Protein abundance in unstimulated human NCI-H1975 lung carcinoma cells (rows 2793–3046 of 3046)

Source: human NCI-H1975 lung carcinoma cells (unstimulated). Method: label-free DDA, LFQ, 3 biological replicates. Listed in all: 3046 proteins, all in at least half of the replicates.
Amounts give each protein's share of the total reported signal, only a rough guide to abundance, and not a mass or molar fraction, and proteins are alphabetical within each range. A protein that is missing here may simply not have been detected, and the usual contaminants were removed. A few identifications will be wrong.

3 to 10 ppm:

| gene | protein id | description |
| --- | --- | --- |
| AAGAB | Q6PD74 | Alpha- and gamma-adaptin-binding protein p34 |
| AAR2 | Q9Y312 | Protein AAR2 homolog |
| AARS2 | Q5JTZ9 | Alanine--tRNA ligase, mitochondrial |
| ABCC3 | O15438 | ATP-binding cassette sub-family C member 3 |
| ACADS | P16219 | Short-chain specific acyl-CoA dehydrogenase, mitochondrial |
| ACAP2 | Q15057 | Arf-GAP with coiled-coil, ANK repeat and PH domain-containing protein 2 |
| ACP6 | Q9NPH0 | Lysophosphatidic acid phosphatase type 6 |
| ADA | P00813 | Adenosine deaminase |
| AGFG2 | O95081 | Arf-GAP domain and FG repeat-containing protein 2 |
| AGTRAP | Q6RW13 | Type-1 angiotensin II receptor-associated protein |
| AIDA | Q96BJ3 | Axin interactor, dorsalization-associated protein |
| ALDH4A1 | P30038 | Delta-1-pyrroline-5-carboxylate dehydrogenase, mitochondrial |
| ALG2 | Q9H553 | Alpha-1,3/1,6-mannosyltransferase ALG2 |
| ANK3 | Q12955 | Ankyrin-3 |
| ANO6 | Q4KMQ2 | Anoctamin-6 |
| ARAF | P10398 | Serine/threonine-protein kinase A-Raf |
| ARAP1 | Q96P48 | Arf-GAP with Rho-GAP domain, ANK repeat and PH domain-containing protein 1 |
| ARFGAP2 | Q8N6H7 | ADP-ribosylation factor GTPase-activating protein 2 |
| ARHGAP18 | Q8N392 | Rho GTPase-activating protein 18 |
| ARHGAP29 | Q52LW3 | Rho GTPase-activating protein 29 |
| ARHGAP5 | Q13017 | Rho GTPase-activating protein 5 |
| ARIH1 | Q9Y4X5 | E3 ubiquitin-protein ligase ARIH1 |
| ARK2N | Q96B23 | Protein ARK2N |
| ARL6IP4 | Q66PJ3 | ADP-ribosylation factor-like protein 6-interacting protein 4 |
| ASB9 | Q96DX5 | Ankyrin repeat and SOCS box protein 9 |
| ATG4B | Q9Y4P1 | Cysteine protease ATG4B |
| ATP6AP1 | Q15904 | V-type proton ATPase subunit S1 |
| B4GALT1 | P15291 | Beta-1,4-galactosyltransferase 1 |
| BABAM2 | Q9NXR7 | BRISC and BRCA1-A complex member 2 |
| BCAP29 | Q9UHQ4 | B-cell receptor-associated protein 29 |
| BCR | P11274 | Breakpoint cluster region protein |
| BPHL | Q86WA6 | Serine hydrolase BPHL |
| BUD23 | O43709 | 18S rRNA (guanine-N(7))-methyltransferase |
| CARS2 | Q9HA77 | Probable cysteine--tRNA ligase, mitochondrial |
| CASP6 | P55212 | Caspase-6 |
| CC2D1A | Q6P1N0 | Coiled-coil and C2 domain-containing protein 1A |
| CCDC25 | Q86WR0 | Coiled-coil domain-containing protein 25 |
| CDC42EP1 | Q00587 | Cdc42 effector protein 1 |
| CDC42EP3 | Q9UKI2 | Cdc42 effector protein 3 |
| CDC42EP4 | Q9H3Q1 | Cdc42 effector protein 4 |
| CDK5RAP3 | Q96JB5 | CDK5 regulatory subunit-associated protein 3 |
| CDKN2AIP | Q9NXV6 | CDKN2A-interacting protein |
| CERT1 | Q9Y5P4 | Ceramide transfer protein |
| CHAMP1 | Q96JM3 | Chromosome alignment-maintaining phosphoprotein 1 |
| CHKA | P35790 | Choline kinase alpha |
| CHMP7 | Q8WUX9 | Charged multivesicular body protein 7 |
| CIP2A | Q8TCG1 | Protein CIP2A |
| COG4 | Q9H9E3 | Conserved oligomeric Golgi complex subunit 4 |
| COG5 | Q9UP83 | Conserved oligomeric Golgi complex subunit 5 |
| CORO7 | P57737 | Coronin-7 |
| CRTAP | O75718 | Cartilage-associated protein |
| CRYBG3 | Q68DQ2 | Very large A-kinase anchor protein |
| CSNK1D/CSNK1E | P48730 | Casein kinase I isoform delta |
| CTU2 | Q2VPK5 | Cytoplasmic tRNA 2-thiolation protein 2 |
| CUSTOS | Q96C57 | Protein CUSTOS |
| CWC15 | Q9P013 | Spliceosome-associated protein CWC15 homolog |
| CWC22 | Q9HCG8 | Pre-mRNA-splicing factor CWC22 homolog |
| DCUN1D5 | Q9BTE7 | DCN1-like protein 5 |
| DDX28 | Q9NUL7 | Probable ATP-dependent RNA helicase DDX28 |
| DDX49 | Q9Y6V7 | Probable ATP-dependent RNA helicase DDX49 |
| DERA | Q9Y315 | Deoxyribose-phosphate aldolase |
| DHX57 | Q6P158 | Putative ATP-dependent RNA helicase DHX57 |
| DIMT1 | Q9UNQ2 | Dimethyladenosine transferase |
| DNMBP | Q6XZF7 | Dynamin-binding protein |
| DOCK7 | Q96N67 | Dedicator of cytokinesis protein 7 |
| DOHH | Q9BU89 | Deoxyhypusine hydroxylase |
| DPCD | Q9BVM2 | Protein DPCD |
| DUS2 | Q9NX74 | tRNA-dihydrouridine(20) synthase [NAD(P)+]-like |
| ECD | O95905 | Protein ecdysoneless homolog |
| EDIL3 | O43854 | EGF-like repeat and discoidin I-like domain-containing protein 3 |
| EIF1AD | Q8N9N8 | Probable RNA-binding protein EIF1AD |
| ELP3 | Q9H9T3 | Elongator complex protein 3 |
| ENG | P17813 | Endoglin |
| EPB41L5 | Q9HCM4 | Band 4.1-like protein 5 |
| EPS8L2 | Q9H6S3 | Epidermal growth factor receptor kinase substrate 8-like protein 2 |
| ERAL1 | O75616 | GTPase Era, mitochondrial |
| ERAP1 | Q9NZ08 | Endoplasmic reticulum aminopeptidase 1 |
| ERGIC2 | Q96RQ1 | Endoplasmic reticulum-Golgi intermediate compartment protein 2 |
| ETFDH | Q16134 | Electron transfer flavoprotein-ubiquinone oxidoreductase, mitochondrial |
| EXD2 | Q9NVH0 | Exonuclease 3'-5' domain-containing protein 2 |
| EXOSC6 | Q5RKV6 | Exosome complex component MTR3 |
| FAM114A2 | Q9NRY5 | Protein FAM114A2 |
| FAM120C | Q9NX05 | Constitutive coactivator of PPAR-gamma-like protein 2 |
| FAM83H | Q6ZRV2 | Protein FAM83H |
| FAR1 | Q8WVX9 | Fatty acyl-CoA reductase 1 |
| FBXL18 | Q96ME1 | F-box/LRR-repeat protein 18 |
| FCHO2 | Q0JRZ9 | F-BAR domain only protein 2 |
| FDX1 | P10109 | Adrenodoxin, mitochondrial |
| FLNC | Q14315 | Filamin-C |
| FMNL2/FMNL3 | Q96PY5 | Formin-like protein 2 |
| GINS3 | Q9BRX5 | DNA replication complex GINS protein PSF3 |
| GLA | P06280 | Alpha-galactosidase A |
| GOLGA4 | Q13439 | Golgin subfamily A member 4 |
| GOLM1 | Q8NBJ4 | Golgi membrane protein 1 |
| GOLT1B | Q9Y3E0 | Vesicle transport protein GOT1B |
| GPD1L | Q8N335 | Glycerol-3-phosphate dehydrogenase 1-like protein |
| GRB7 | Q14451 | Growth factor receptor-bound protein 7 |
| GSDMD | P57764 | Gasdermin-D |
| GTF2E2 | P29084 | Transcription initiation factor IIE subunit beta |
| HACD2 | Q6Y1H2 | Very-long-chain (3R)-3-hydroxyacyl-CoA dehydratase 2 |
| HACL1 | Q9UJ83 | 2-hydroxyacyl-CoA lyase 1 |
| HEATR5A | Q86XA9 | HEAT repeat-containing protein 5A |
| HEXA | P06865 | Beta-hexosaminidase subunit alpha |
| HMCES | Q96FZ2 | Abasic site processing protein HMCES |
| HOOK2 | Q96ED9 | Protein Hook homolog 2 |
| HTRA2 | O43464 | Serine protease HTRA2, mitochondrial |
| IFIT2 | P09913 | Interferon-induced protein with tetratricopeptide repeats 2 |
| IFIT5 | Q13325 | Interferon-induced protein with tetratricopeptide repeats 5 |
| IMP3 | Q9NV31 | U3 small nucleolar ribonucleoprotein protein IMP3 |
| IMPA2 | O14732 | Inositol monophosphatase 2 |
| INTS11 | Q5TA45 | Integrator complex subunit 11 |
| INTS13 | Q9NVM9 | Integrator complex subunit 13 |
| IRF3 | Q14653 | Interferon regulatory factor 3 |
| IRGQ | Q8WZA9 | Immunity-related GTPase family Q protein |
| KANK2 | Q63ZY3 | KN motif and ankyrin repeat domain-containing protein 2 |
| KIF11 | P52732 | Kinesin-like protein KIF11 |
| KYNU | Q16719 | Kynureninase |
| L3HYPDH | Q96EM0 | Trans-3-hydroxy-L-proline dehydratase |
| LAMB2 | P55268 | Laminin subunit beta-2 |
| LHPP | Q9H008 | Phospholysine phosphohistidine inorganic pyrophosphate phosphatase |
| LIG1 | P18858 | DNA ligase 1 |
| LLGL1 | Q15334 | Lethal(2) giant larvae protein homolog 1 |
| LLPH | Q9BRT6 | Protein LLP homolog |
| LRRC40 | Q9H9A6 | Leucine-rich repeat-containing protein 40 |
| MAK16 | Q9BXY0 | Protein MAK16 homolog |
| MAN1A1 | P33908 | Mannosyl-oligosaccharide 1,2-alpha-mannosidase IA |
| MAP3K20 | Q9NYL2 | Mitogen-activated protein kinase kinase kinase 20 |
| MARS2 | Q96GW9 | Methionine--tRNA ligase, mitochondrial |
| MDN1 | Q9NU22 | Midasin |
| MET | P08581 | Hepatocyte growth factor receptor |
| METTL13 | Q8N6R0 | eEF1A lysine and N-terminal methyltransferase |
| METTL16 | Q86W50 | RNA N(6)-adenosine-methyltransferase METTL16 |
| MICALL1 | Q8N3F8 | MICAL-like protein 1 |
| MRPL13 | Q9BYD1 | Large ribosomal subunit protein uL13m |
| MRTFB | Q9ULH7 | Myocardin-related transcription factor B |
| MSH3 | P20585 | DNA mismatch repair protein Msh3 |
| MST1R | Q04912 | Macrophage-stimulating protein receptor |
| MTMR14 | Q8NCE2 | Phosphatidylinositol-3,5-bisphosphate 3-phosphatase MTMR14 |
| NBN | O60934 | Nibrin |
| NCBP3 | Q53F19 | Nuclear cap-binding protein subunit 3 |
| NCDN | Q9UBB6 | Neurochondrin |
| NDUFV2 | P19404 | NADH dehydrogenase [ubiquinone] flavoprotein 2, mitochondrial |
| NEDD4L | Q96PU5 | E3 ubiquitin-protein ligase NEDD4-like |
| NFKB2 | Q00653 | Nuclear factor NF-kappa-B p100 subunit |
| OCLN | Q16625 | Occludin |
| ORC4 | O43929 | Origin recognition complex subunit 4 |
| ORC5 | O43913 | Origin recognition complex subunit 5 |
| OTUD6B | Q8N6M0 | Deubiquitinase OTUD6B |
| PAK1IP1 | Q9NWT1 | p21-activated protein kinase-interacting protein 1 |
| PALS1 | Q8N3R9 | Protein PALS1 |
| PCCB | P05166 | Propionyl-CoA carboxylase beta chain, mitochondrial |
| PCYOX1L | Q8NBM8 | Prenylcysteine oxidase 1-like |
| PDHX | O00330 | Pyruvate dehydrogenase protein X component, mitochondrial |
| PI4KA | P42356 | Phosphatidylinositol 4-kinase alpha |
| PIGS | Q96S52 | GPI-anchor transamidase component PIGS |
| PIK3R4 | Q99570 | Phosphoinositide 3-kinase regulatory subunit 4 |
| PKN2 | Q16513 | Serine/threonine-protein kinase N2 |
| PLEK2 | Q9NYT0 | Pleckstrin-2 |
| PM20D2 | Q8IYS1 | Xaa-Arg dipeptidase |
| PNKP | Q96T60 | Bifunctional polynucleotide phosphatase/kinase |
| POGZ | Q7Z3K3 | Pogo transposable element with ZNF domain |
| POP4 | O95707 | Ribonuclease P protein subunit p29 |
| PRIM2 | P49643 | DNA primase large subunit |
| PRORP | O15091 | Mitochondrial ribonuclease P catalytic subunit |
| PXK | Q7Z7A4 | PX domain-containing protein kinase-like protein |
| RAB11FIP5 | Q9BXF6 | Rab11 family-interacting protein 5 |
| RAB22A | Q9UL26 | Ras-related protein Rab-22A |
| RALGAPB | Q86X10 | Ral GTPase-activating protein subunit beta |
| RBBP5 | Q15291 | Retinoblastoma-binding protein 5 |
| RBBP6 | Q7Z6E9 | E3 ubiquitin-protein ligase RBBP6 |
| RBM19 | Q9Y4C8 | Probable RNA-binding protein 19 |
| RBM22 | Q9NW64 | Pre-mRNA-splicing factor RBM22 |
| RBM27 | Q9P2N5 | RNA-binding protein 27 |
| RIF1 | Q5UIP0 | Telomere-associated protein RIF1 |
| RNF40 | O75150 | E3 ubiquitin-protein ligase BRE1B |
| RPAP1 | Q9BWH6 | RNA polymerase II-associated protein 1 |
| RRAGC/RRAGD | Q9HB90 | Ras-related GTP-binding protein C |
| RUSF1 | Q96GQ5 | RUS family member 1 |
| SCAF4 | O95104 | SR-related and CTD-associated factor 4 |
| SCLY | Q96I15 | Selenocysteine lyase |
| SEC61G | P60059 | Protein transport protein Sec61 subunit gamma |
| SLC7A1 | P30825 | High affinity cationic amino acid transporter 1 |
| SMARCE1 | Q969G3 | SWI/SNF-related matrix-associated actin-dependent regulator of chromatin subfamily E member 1 |
| SMPD4 | Q9NXE4 | Sphingomyelin phosphodiesterase 4 |
| SPECC1 | Q5M775 | Cytospin-B |
| SRGAP2/SRGAP2B/SRGAP2C | O75044 | SLIT-ROBO Rho GTPase-activating protein 2 |
| SRP19 | P09132 | Signal recognition particle 19 kDa protein |
| STK3 | Q13188 | Serine/threonine-protein kinase 3 |
| STK39 | Q9UEW8 | STE20/SPS1-related proline-alanine-rich protein kinase |
| STX10 | O60499 | Syntaxin-10 |
| STX6 | O43752 | Syntaxin-6 |
| TANC1 | Q9C0D5 | Protein TANC1 |
| TBC1D23 | Q9NUY8 | TBC1 domain family member 23 |
| TBC1D4 | O60343 | TBC1 domain family member 4 |
| TFB2M | Q9H5Q4 | Dimethyladenosine transferase 2, mitochondrial |
| THBS1 | P07996 | Thrombospondin-1 |
| THEM6 | Q8WUY1 | Protein THEM6 |
| TLN2 | Q9Y4G6 | Talin-2 |
| TMEM41A | Q96HV5 | Transmembrane protein 41A |
| TMF1 | P82094 | TATA element modulatory factor |
| TOR1A | O14656 | Torsin-1A |
| TRADD | Q15628 | Tumor necrosis factor receptor type 1-associated DEATH domain protein |
| TRIR | Q9BQ61 | Telomerase RNA component interacting RNase |
| TSC22D2 | O75157 | TSC22 domain family protein 2 |
| TSEN34 | Q9BSV6 | tRNA-splicing endonuclease subunit Sen34 |
| TUBGCP4 | Q9UGJ1 | Gamma-tubulin complex component 4 |
| TXN2 | Q99757 | Thioredoxin, mitochondrial |
| UACA | Q9BZF9 | Uveal autoantigen with coiled-coil domains and ankyrin repeats |
| UAP1L1 | Q3KQV9 | UDP-N-acetylhexosamine pyrophosphorylase-like protein 1 |
| UBA7 | P41226 | Ubiquitin-like modifier-activating enzyme 7 |
| UBE2E1/UBE2E3 | P51965 | Ubiquitin-conjugating enzyme E2 E1 |
| UBE2G1 | P62253 | Ubiquitin-conjugating enzyme E2 G1 |
| UBE2Q1 | Q7Z7E8 | Ubiquitin-conjugating enzyme E2 Q1 |
| UBE3A | Q05086 | Ubiquitin-protein ligase E3A |
| UBL4A | P11441 | Ubiquitin-like protein 4A |
| UPF2 | Q9HAU5 | Regulator of nonsense transcripts 2 |
| UQCC1 | Q9NVA1 | Ubiquinol-cytochrome c reductase complex assembly factor 1 |
| URB1 | O60287 | Nucleolar pre-ribosomal-associated protein 1 |
| USP24 | Q9UPU5 | Ubiquitin carboxyl-terminal hydrolase 24 |
| USP8 | P40818 | Ubiquitin carboxyl-terminal hydrolase 8 |
| UTP3 | Q9NQZ2 | Something about silencing protein 10 |
| VASP | P50552 | Vasodilator-stimulated phosphoprotein |
| VBP1 | P61758 | Prefoldin subunit 3 |
| VPS16 | Q9H269 | Vacuolar protein sorting-associated protein 16 homolog |
| VPS35L | Q7Z3J2 | VPS35 endosomal protein-sorting factor-like |
| VPS41 | P49754 | Vacuolar protein sorting-associated protein 41 homolog |
| VPS50 | Q96JG6 | Syndetin |
| YARS2 | Q9Y2Z4 | Tyrosine--tRNA ligase, mitochondrial |
| ZC3H11A | O75152 | Zinc finger CCCH domain-containing protein 11A |
| ZMYND8 | Q9ULU4 | MYND-type zinc finger-containing chromatin reader ZMYND8 |
| ZNF598 | Q86UK7 | E3 ubiquitin-protein ligase ZNF598 |
| ZZEF1 | O43149 | Zinc finger ZZ-type and EF-hand domain-containing protein 1 |

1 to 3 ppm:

| symbol | accession | name |
| --- | --- | --- |
| ANAPC1 | Q9H1A4 | Anaphase-promoting complex subunit 1 |
| CDK5RAP1 | Q96SZ6 | Mitochondrial tRNA methylthiotransferase CDK5RAP1 |
| CHUK | O15111 | Inhibitor of nuclear factor kappa-B kinase subunit alpha |
| DDX60 | Q8IY21 | Probable ATP-dependent RNA helicase DDX60 |
| DHX8 | Q14562 | ATP-dependent RNA helicase DHX8 |
| HEATR6 | Q6AI08 | HEAT repeat-containing protein 6 |
| IRS1 | P35568 | Insulin receptor substrate 1 |
| KIFAP3 | Q92845 | Kinesin-associated protein 3 |
| MALT1 | Q9UDY8 | Mucosa-associated lymphoid tissue lymphoma translocation protein 1 |
| MED24 | O75448 | Mediator of RNA polymerase II transcription subunit 24 |
| MRM1 | Q6IN84 | rRNA methyltransferase 1, mitochondrial |
| MTM1 | Q13496 | Myotubularin |
| NCAPG2 | Q86XI2 | Condensin-2 complex subunit G2 |
| NT5DC2 | Q9H857 | 5'-nucleotidase domain-containing protein 2 |
| PHIP | Q8WWQ0 | PH-interacting protein |
| PTPN6 | P29350 | Tyrosine-protein phosphatase non-receptor type 6 |
| QRSL1 | Q9H0R6 | Glutamyl-tRNA(Gln) amidotransferase subunit A, mitochondrial |
| SCFD2 | Q8WU76 | Sec1 family domain-containing protein 2 |
| SELENOO | Q9BVL4 | Protein adenylyltransferase SelO, mitochondrial |
| SUGP2 | Q8IX01 | SURP and G-patch domain-containing protein 2 |
| TELO2 | Q9Y4R8 | Telomere length regulation protein TEL2 homolog |
| ZC3H7B | Q9UGR2 | Zinc finger CCCH domain-containing protein 7B |